== Plasmodium falciparum LSM8 (U6 snRNA-associated Sm-like protein LSm8) ==

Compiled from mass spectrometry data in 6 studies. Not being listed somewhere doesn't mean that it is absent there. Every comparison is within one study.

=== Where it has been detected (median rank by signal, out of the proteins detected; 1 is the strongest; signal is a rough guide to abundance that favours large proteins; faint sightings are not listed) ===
- ookinetes  no. 340 of 1400 (1 study)
- asexual blood stage (Plasmodium falciparum with Homo sapiens)  no. 1500 of 5900 (1 study)
- cultured cells  no. 1400 of 3800 (2 studies, 1000 to 1800)
- stage V gametocytes  no. 1300 of 2300 (1 study)
- gametocytes  no. 2700 of 4700 (1 study)

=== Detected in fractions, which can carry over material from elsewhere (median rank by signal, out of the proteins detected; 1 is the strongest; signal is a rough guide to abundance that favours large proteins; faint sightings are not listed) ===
- gametocytes, 45-60% sucrose fraction  no. 440 of 1700 (1 study)